PF3D7_0520800, Uncharacterized protein in Plasmodium falciparum [A0A5K1K8L5]

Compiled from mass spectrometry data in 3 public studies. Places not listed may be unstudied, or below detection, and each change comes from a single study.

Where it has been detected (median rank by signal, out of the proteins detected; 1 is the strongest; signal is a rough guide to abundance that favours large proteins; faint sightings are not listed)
- cultured cells [rank 1600 of 3500 (1 study)]
- asexual blood stage (Plasmodium falciparum with Homo sapiens) [rank 2700 of 5900 (1 study)]
- gametocytes [rank 2300 of 4300 (1 study)]

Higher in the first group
- Plasmodium falciparum gametocytes in cultured human red blood cells | GD1 knockout vs wild type, day 3 | 1.6× (n=5)